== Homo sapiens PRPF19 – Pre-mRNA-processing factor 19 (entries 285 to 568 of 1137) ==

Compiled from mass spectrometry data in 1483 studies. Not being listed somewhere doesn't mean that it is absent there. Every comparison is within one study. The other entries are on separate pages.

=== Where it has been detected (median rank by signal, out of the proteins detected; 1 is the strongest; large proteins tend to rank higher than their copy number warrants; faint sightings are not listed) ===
* metastatic pancreatic ductal adenocarcinoma tumor	rank 590 of 7000 (1 study)
* MCF7 cells	rank 460 of 4200 (37 studies, middle half 310 to 600)
* Caco-2 cells (Homo sapiens with Severe acute respiratory syndrome coronavirus 2)	rank 500 of 5100 (4 studies, 470 to 1200)
* hESC-derived organoids	rank 600 of 7200 (1 study)
* skin tumor	rank 570 of 6500 (1 study)
* Panc-1 cells	rank 520 of 5300 (9 studies, middle half 430 to 600)
* NCI-H1568 cells	rank 610 of 7200 (1 study)
* BT-474 cells	rank 550 of 5800 (4 studies, 290 to 1200)
* iPSC-derived midbrain progenitor cells	rank 590 of 6700 (1 study)
* glioma stem cells	rank 610 of 7000 (3 studies, 600 to 1200)
* SCC-25 cells	rank 410 of 3300 (1 study)
* liver sinusoidal endothelial cells	rank 600 of 6800 (1 study)
* brain organoids (Homo sapiens with Oropouche virus)	rank 530 of 5200 (1 study)
* amniotic fluid cells	rank 380 of 2700 (1 study)
* H226 cells	rank 410 of 3100 (1 study)
* embryonic stem cells	rank 620 of 7100 (6 studies, 170 to 1100)
* SW1710 cells	rank 370 of 2500 (1 study)
* NCI-H2030 cells	rank 550 of 5600 (2 studies, 530 to 570)
* H1688 cells	rank 340 of 2200 (1 study)
* GAMG cells	rank 620 of 7000 (2 studies, 550 to 680)
* Huh7 xenograft tumor (Homo sapiens with Mus musculus)	rank 490 of 4400 (1 study)
* NUGC cells	rank 350 of 2200 (1 study)
* HGEK-16 gingival keratinocytes (Homo sapiens with Aggregatibacter aphrophilus with Aggregatibacter actinomycetemcomitans)	rank 430 of 3300 (1 study)
* SU-DIPGXIII cells	rank 380 of 2600 (1 study)
* lentoid bodies	rank 690 of 8700 (1 study)
* dentate gyrus	rank 520 of 4900 (1 study)
* Calu-3 cells (Homo sapiens with Severe acute respiratory syndrome coronavirus 2)	rank 640 of 7400 (4 studies, 400 to 1100)
* AGS cells	rank 540 of 5300 (3 studies, 520 to 620)
* T24 cells	rank 490 of 4400 (4 studies, 280 to 670)
* A2780 cells	rank 590 of 6100 (4 studies, 340 to 920)
* HCC1937 cells	rank 480 of 4100 (1 study)
* A549 cells (Homo sapiens with Human adenovirus C serotype 5)	rank 560 of 5600 (1 study)
* SK-MEL-28 cells	rank 630 of 7000 (2 studies, 580 to 670)
* UPMM3 cells	rank 430 of 3200 (1 study)
* T47D cells	rank 490 of 4300 (8 studies, middle half 430 to 560)
* ACHN cells	rank 440 of 3400 (1 study)
* iPSC-derived astrocytes (Homo sapiens with JC polyomavirus)	rank 660 of 7600 (1 study)
* breast cell lines	rank 370 of 2300 (1 study)
* patient-derived glioblastoma cells	rank 480 of 4100 (1 study)
* lung endothelial cells	rank 700 of 8500 (1 study)
* B-ALL cells	rank 320 of 1800 (1 study)
* A549-ACE2 cells (Homo sapiens with Severe acute respiratory syndrome-related coronavirus)	rank 580 of 5700 (1 study)
* AC16 cells	rank 610 of 6500 (2 studies, 590 to 630)
* T cells	rank 470 of 3700 (7 studies, 260 to 840)
* pheochromocytoma cells	rank 460 of 3600 (1 study)
* iPSC-derived dopaminergic neurons	rank 720 of 8800 (1 study)
* HGEK-16 gingival keratinocytes (Homo sapiens with Aggregatibacter aphrophilus)	rank 440 of 3300 (1 study)
* kidney endothelial cells	rank 710 of 8500 (1 study)
* mammary epithelial and breast cancer cell lines	rank 500 of 4300 (1 study)
* MIA PaCa-2 cells	rank 550 of 5100 (13 studies, middle half 430 to 590)
* pluripotent stem cells	rank 580 of 5600 (1 study)
* 143B cells	rank 520 of 4500 (1 study)
* naive pluripotent stem cells	rank 510 of 4300 (1 study)
* ARPE-19 cells	rank 630 of 6600 (2 studies, 600 to 660)
* CHME3 cells	rank 480 of 3800 (1 study)
* DLD-1 cells	rank 480 of 3800 (9 studies, middle half 370 to 620)
* pericytes (Homo sapiens with Human immunodeficiency virus 1 with Severe acute respiratory syndrome coronavirus 2)	rank 630 of 6500 (1 study)
* NCH82 cells	rank 400 of 2600 (1 study)
* A375R cells	rank 590 of 5600 (1 study)
* brain microvascular endothelial cells	rank 550 of 4900 (5 studies, 350 to 770)
* monocytes (Homo sapiens with Zika virus)	rank 420 of 2800 (1 study)
* SK-N-SH cells (Homo sapiens with Severe acute respiratory syndrome coronavirus 2)	rank 540 of 4600 (1 study)
* enteroids	rank 630 of 6300 (1 study)
* JJN-3 cells	rank 720 of 8400 (1 study)
* SD-1 cells	rank 600 of 5700 (1 study)
* KM12L4a cells	rank 600 of 5600 (1 study)
* UPMD2 cells	rank 450 of 3200 (1 study)
* colon cancer cells	rank 620 of 6100 (1 study)
* pancreatic duct-like organoids	rank 570 of 5200 (2 studies, 490 to 650)
* SQ20B cells	rank 450 of 3200 (1 study)
* SKOV3-IP1 cells	rank 640 of 6300 (1 study)
* JHOC-5 cells	rank 660 of 6900 (2 studies, 520 to 810)
* A549 cells (Homo sapiens with Influenza A virus)	rank 670 of 7100 (4 studies, 640 to 750)
* triple-negative breast cancer cells	rank 380 of 2300 (1 study)
* iPSC-derived endothelial cells	rank 660 of 6700 (1 study)
* colorectal cancer organoids	rank 550 of 4600 (4 studies, 480 to 1100)
* Ishikawa cells	rank 590 of 5400 (2 studies, 440 to 750)
* RCC4 cells	rank 640 of 6300 (1 study)
* MDA-MB-231 cells	rank 520 of 4100 (40 studies, middle half 390 to 670)
* H4 neuroglioma cells	rank 480 of 3500 (1 study)
* glioblastoma stem cells	rank 440 of 2900 (2 studies, 340 to 540)
* MFM223 and MDA-MB-231 cells	rank 680 of 6900 (1 study)
* SW1990 cells	rank 690 of 7000 (1 study)
* H1299 cells	rank 700 of 7300 (3 studies, 700 to 1800)
* bladder cancer cell lines	rank 570 of 4900 (1 study)
* LNCaP AI cells	rank 680 of 6700 (1 study)
* Huh1 cells	rank 630 of 5900 (2 studies, 480 to 790)
* cultured breast cell line	rank 690 of 6900 (1 study)
* HGEK-16 gingival keratinocytes (Homo sapiens with Aggregatibacter actinomycetemcomitans)	rank 480 of 3300 (1 study)
* A1847 cells	rank 550 of 4400 (1 study)
* MM.1S cells	rank 620 of 5600 (8 studies, middle half 460 to 820)
* midbrain organoids	rank 550 of 4400 (2 studies, 330 to 770)
* HFF-1 cells (Homo sapiens with Human betaherpesvirus 5)	rank 590 of 5100 (1 study)
* Caco-2 cells	rank 560 of 4500 (7 studies, 380 to 1400)
* retinal pigment epithelium	rank 710 of 7100 (1 study)
* lung microvascular endothelial cells	rank 570 of 4600 (1 study)
* induced neurons	rank 640 of 5900 (5 studies, 420 to 1300)
* cerebral organoids	rank 620 of 5400 (9 studies, middle half 500 to 760)
* CD4+ T cells	rank 610 of 5200 (4 studies, 270 to 900)
* induced hepatocytes	rank 650 of 5900 (1 study)
* umbilical vein endothelial cells	rank 540 of 4100 (6 studies, 430 to 1100)
* astrocytes (Homo sapiens with Severe acute respiratory syndrome coronavirus 2)	rank 640 of 5600 (1 study)
* urothelial cells	rank 740 of 7500 (1 study)
* cardiac endothelial cells	rank 780 of 8400 (1 study)
* Burkitt lymphoma tumor	rank 590 of 4900 (1 study)
* AsPC-1 cells	rank 540 of 4000 (3 studies, 350 to 850)
* endometrium	rank 540 of 4000 (1 study)
* kidney tubular epithelial cells	rank 830 of 9200 (1 study)
* epidermal keratinocytes	rank 500 of 3400 (2 studies, 350 to 650)
* TEX cells	rank 710 of 6800 (1 study)
* HPDE cells	rank 440 of 2500 (1 study)
* HGEK-16 gingival keratinocytes	rank 480 of 3100 (1 study)
* KM12 cells	rank 650 of 5500 (2 studies, 520 to 770)
* A549 cells	rank 680 of 6200 (29 studies, middle half 540 to 780)
* OVCAR-8 cells	rank 680 of 6000 (3 studies, 620 to 1100)
* RS4;11 cells	rank 670 of 5800 (1 study)
* RT-112 cells	rank 440 of 2600 (2 studies, 340 to 550)
* H1975 cells	rank 480 of 3000 (1 study)
* lung tumor	rank 600 of 4700 (5 studies, 400 to 1300)
* urothelial cells (Homo sapiens with BK polyomavirus)	rank 760 of 7500 (1 study)
* pericytes (Homo sapiens with Severe acute respiratory syndrome coronavirus 2)	rank 710 of 6500 (1 study)
* activated CD4+ T cells	rank 520 of 3400 (1 study)
* MCF7-TR cells	rank 320 of 1300 (1 study)
* SUM159PT cells	rank 660 of 5600 (6 studies, 500 to 1500)
* OVSAHO cells	rank 620 of 5000 (1 study)
* HaCaT cells	rank 430 of 2300 (10 studies, middle half 290 to 540)
* AC16 cells (Homo sapiens with Severe acute respiratory syndrome coronavirus 2)	rank 590 of 4400 (1 study)
* placenta barrier model	rank 750 of 7000 (1 study)
* BT-20 cells	rank 690 of 6000 (2 studies, 640 to 740)
* NCI-H292 cells	rank 400 of 2000 (1 study)
* A549 cells (Homo sapiens with Influenza B virus)	rank 650 of 5300 (1 study)
* iPSC-derived myoblasts	rank 680 of 5700 (1 study)
* HLE-B3 cells	rank 610 of 4600 (1 study)
* THP-1 macrophages	rank 620 of 4800 (9 studies, middle half 550 to 750)
* limbal epithelial stem cells	rank 580 of 4100 (1 study)
* telencephalic organoids	rank 690 of 5900 (1 study)
* Expi293F cells	rank 530 of 3400 (1 study)
* HCCLM3 cells	rank 690 of 5800 (1 study)
* ES-2 cells	rank 630 of 4800 (1 study)
* NCI-H838 cells	rank 510 of 3100 (1 study)
* epithelial cells	rank 490 of 2900 (1 study)
* IGROV1 cells	rank 660 of 5200 (1 study)
* induced regulatory T cells	rank 540 of 3500 (1 study)
* Hep3B2.1-7 cells	rank 740 of 6600 (1 study)
* HCA2 fibroblasts	rank 410 of 2000 (1 study)
* HCC827 cells	rank 620 of 4500 (2 studies, 590 to 640)
* liver endothelial cells	rank 850 of 8400 (1 study)
* HMy2.C1R cells	rank 810 of 7700 (1 study)
* A-498 cells	rank 680 of 5300 (2 studies, 510 to 840)
* MCF10A cells	rank 540 of 3400 (11 studies, middle half 460 to 900)
* TIG-3 cells	rank 760 of 6700 (1 study)
* HUVEC	rank 730 of 6000 (7 studies, 580 to 1000)
* granulosa cells	rank 590 of 4000 (4 studies, 370 to 1400)
* SUIT-2 cells	rank 450 of 2300 (2 studies, 420 to 480)
* MNT-1 cells	rank 720 of 5800 (2 studies, 650 to 780)
* iPSC-derived cardiomyocyte differentiation culture	rank 620 of 4400 (1 study)
* microglia	rank 800 of 7200 (1 study)
* germinal vesicle oocytes	rank 740 of 6000 (1 study)
* Huh7 cells (Homo sapiens with Zika virus)	rank 400 of 1800 (1 study)
* HMEC-1 cells	rank 550 of 3300 (1 study)
* HPAF-II cells	rank 500 of 2700 (3 studies, 490 to 510)
* iPSC-derived neuronal cells	rank 840 of 7600 (1 study)
* ovarian carcinoma	rank 640 of 4400 (1 study)
* liver metastasis	rank 800 of 7000 (1 study)
* NIH:OVCAR-3 cells	rank 680 of 4900 (1 study)
* organotypic epidermis	rank 800 of 6700 (1 study)
* ChiPS4 cells	rank 600 of 3900 (1 study)
* NCI-H929 cells	rank 900 of 8500 (1 study)
* LGG275 astrocytoma cells	rank 720 of 5300 (1 study)
* craniopharyngioma	rank 590 of 3600 (1 study)
* HepAD38 cells	rank 660 of 4400 (1 study)
* blood outgrowth endothelial cells	rank 910 of 8300 (1 study)
* iPSC-derived cardiomyocytes	rank 680 of 4600 (8 studies, middle half 450 to 820)
* astrocytes	rank 630 of 4000 (3 studies, 450 to 820)
* UPMM2 cells	rank 540 of 3000 (1 study)
* MCF7 and T47D cells	rank 860 of 7400 (1 study)
* HK-2 cells (Homo sapiens with Severe acute respiratory syndrome coronavirus 2)	rank 660 of 4300 (1 study)
* placental villi	rank 570 of 3200 (1 study)
* skeletal muscle organoids	rank 310 of 920 (1 study)
* U-87 MG cells	rank 730 of 5200 (4 studies, 220 to 830)
* iPSC-derived midbrain dopaminergic neurons	rank 850 of 6800 (2 studies, 820 to 880)
* cortical organoids	rank 720 of 4800 (5 studies, 320 to 1400)
* meibomian gland carcinoma cells	rank 630 of 3800 (1 study)
* KMS-34 cells	rank 710 of 4700 (1 study)
* HEK293T cells (Homo sapiens with Human immunodeficiency virus 1)	rank 290 of 800 (1 study)
* Panc 10.05 cells	rank 770 of 5500 (1 study)
* teratoma	rank 610 of 3400 (1 study)
* RPTEC/TERT1 cells	rank 600 of 3300 (2 studies, 520 to 690)
* bone marrow plasma cells	rank 740 of 4900 (2 studies, 680 to 790)
* LN-18 cells	rank 500 of 2300 (1 study)
* cortical neurons	rank 490 of 2200 (1 study)
* kidney tubules	rank 740 of 5000 (1 study)
* intermediate monocytes	rank 680 of 4100 (1 study)
* trophoblast stem cells	rank 760 of 5200 (2 studies, 580 to 950)
* adipose-derived stem cells	rank 590 of 3100 (1 study)
* differentiated neural progenitor cells	rank 820 of 5900 (1 study)
* H292 cells	rank 440 of 1700 (1 study)
* BT40 cells	rank 730 of 4600 (1 study)
* colon organoids	rank 620 of 3300 (3 studies, 610 to 1100)
* GP2d cells	rank 850 of 6200 (1 study)
* epidermis	rank 530 of 2400 (2 studies, 490 to 580)
* coronary artery endothelial cells	rank 680 of 3900 (4 studies, 520 to 850)
* differentiated SH-SY5Y cells	rank 400 of 1300 (1 study)
* pancreatic stellate cells	rank 710 of 4200 (1 study)
* Caki-2 cells	rank 500 of 2100 (2 studies, 380 to 610)
* intracellular in epithelial cells (Pseudomonas aeruginosa with Homo sapiens)	rank 710 of 4200 (1 study)
* A549-hACE2 cells (Homo sapiens with Severe acute respiratory syndrome coronavirus 2)	rank 900 of 6700 (1 study)
* proximal tubular epithelial cells	rank 880 of 6400 (1 study)
* A549-hACE2 cells	rank 900 of 6700 (1 study)
* cardiac organoids	rank 800 of 5200 (2 studies, 720 to 880)
* renal proximal tubular epithelial cells (Homo sapiens with BK polyomavirus)	rank 960 of 7500 (1 study)
* iPSC-derived skeletal muscle cells	rank 380 of 1200 (1 study)
* renal proximal tubular epithelial cells	rank 960 of 7500 (1 study)
* fibroblasts	rank 840 of 5700 (6 studies, 190 to 1600)
* placental villi (Homo sapiens with Zika virus)	rank 630 of 3200 (1 study)
* RD cells (Homo sapiens with Enterovirus A71)	rank 570 of 2600 (1 study)
* SNU-387 cells	rank 890 of 6300 (2 studies, 830 to 940)
* lung adenocarcinoma cells	rank 940 of 7100 (2 studies, 92 to 1800)
* dental pulp stem cells	rank 740 of 4400 (1 study)
* Flp-In T-REx 293 cells	rank 1000 of 8300 (1 study)
* C1R cells	rank 530 of 2200 (1 study)
* HFFF-TERT fibroblasts (Homo sapiens with human cytomegalovirus)	rank 850 of 5800 (1 study)
* BT-549 cells	rank 860 of 5900 (4 studies, 400 to 1100)
* lymphoblastoid cells	rank 680 of 3600 (2 studies, 640 to 710)
* RC-K8 cells	rank 1000 of 7800 (1 study)
* low-grade serous ovarian carcinoma cell lines	rank 840 of 5500 (1 study)
* mammary xenograft tumor (Homo sapiens with Mus musculus)	rank 1000 of 8100 (1 study)
* glioblastoma	rank 800 of 5000 (6 studies, 540 to 1500)
* bone marrow stromal stem cells	rank 690 of 3700 (1 study)
* A549 cells (Homo sapiens with Severe acute respiratory syndrome coronavirus 2)	rank 730 of 4100 (4 studies, 530 to 1300)
* olfactory mucosa	rank 660 of 3300 (1 study)
* THP-1 cells (Homo sapiens with Mycobacterium marinum)	rank 640 of 3100 (1 study)
* hTERT RPE-1 cells	rank 970 of 7100 (3 studies, 760 to 1100)
* MDA-MB-415 cells	rank 730 of 4000 (1 study)
* CFPAC-1 cells	rank 540 of 2200 (2 studies, 510 to 570)
* pancreatic tumor epithelium	rank 650 of 3200 (1 study)
* bone marrow	rank 730 of 3800 (2 studies, 590 to 860)
* K029A cells	rank 960 of 6600 (1 study)
* PL45 cells	rank 590 of 2500 (1 study)
* meningioma	rank 390 of 1100 (1 study)
* pancreatic tumor	rank 840 of 5100 (4 studies, 520 to 1000)
* luminal progenitor cells	rank 910 of 5800 (1 study)
* SK-HEP-1 cells	rank 720 of 3600 (1 study)
* SCC13 cells	rank 780 of 4400 (1 study)
* low-density neutrophils	rank 680 of 3200 (1 study)
* jejunal enteroids	rank 980 of 6700 (1 study)
* SNU-423 cells	rank 970 of 6600 (1 study)
* Hs 766T cells	rank 590 of 2400 (2 studies, 550 to 620)
* bile duct	rank 820 of 4600 (1 study)
* Capan-2 cells	rank 590 of 2400 (3 studies, 400 to 590)
* iPSC-derived astrocytes	rank 1000 of 6800 (4 studies, 510 to 1100)
* H1944 cells	rank 630 of 2700 (1 study)
* HPAC cells	rank 600 of 2400 (3 studies, 540 to 600)
* melanoma	rank 1000 of 7300 (3 studies, 890 to 1200)
* intestinal organoid monolayers (Homo sapiens with microbial community)	rank 980 of 6300 (1 study)
* embryoid bodies	rank 1100 of 7200 (1 study)
* thyroid gland	rank 800 of 4100 (2 studies, 680 to 920)
* iPSC-derived cortical neurons	rank 920 of 5500 (2 studies, 310 to 1500)
* chorionic villi	rank 420 of 1100 (2 studies, 340 to 500)
* HFFF-TERT fibroblasts	rank 1000 of 6900 (2 studies, 1000 to 1100)
* HFFF-TERT fibroblasts (Homo sapiens with Vaccinia virus)	rank 1000 of 6900 (2 studies, 1000 to 1100)
* patient-derived tumoroids	rank 1000 of 6600 (1 study)
* Hs 578T cells	rank 950 of 5600 (2 studies, 600 to 1300)
* dermal microvascular endothelial cells	rank 1000 of 6700 (2 studies, 1000 to 1100)
* head and neck squamous cell carcinoma tumor	rank 1200 of 9200 (1 study)
* monocyte-derived mature dendritic cells (Homo sapiens with Human alphaherpesvirus 2)	rank 790 of 3900 (1 study)
* mesenchymal stem cells	rank 880 of 4800 (4 studies, 840 to 1800)
* intrahepatic cholangiocarcinoma cell lines	rank 660 of 2700 (1 study)
* MDA-MB-231-LM2 cells	rank 960 of 5600 (1 study)
* colorectal tumor	rank 810 of 4000 (5 studies, 710 to 870)
* stem cell-derived cardiomyocyte aggregates	rank 800 of 4000 (1 study)
* monocytes	rank 690 of 2900 (4 studies, 380 to 1000)
* monocyte-derived mature dendritic cells (Homo sapiens with Human alphaherpesvirus 1)	rank 800 of 3900 (1 study)
* iPSC-derived microglia	rank 1000 of 6500 (3 studies, 820 to 1600)
* tumor	rank 1000 of 6200 (1 study)
* cardiac microtissue	rank 740 of 3300 (1 study)
* bone marrow mesenchymal progenitor cells	rank 760 of 3500 (1 study)
* iris	rank 680 of 2800 (1 study)
* skin mast cells	rank 700 of 2900 (1 study)
* air-liquid interface bronchial epithelial cultures (Homo sapiens with Rhinovirus C)	rank 570 of 1900 (1 study)
* BEAS-2B cells	rank 650 of 2500 (3 studies, 380 to 1100)
* mature monocyte-derived dendritic cells (Homo sapiens with human herpesvirus 2)	rank 810 of 3800 (1 study)
* breast tumor	rank 840 of 4100 (7 studies, 460 to 1500)
* hepatic stellate cells	rank 1000 of 6400 (1 study)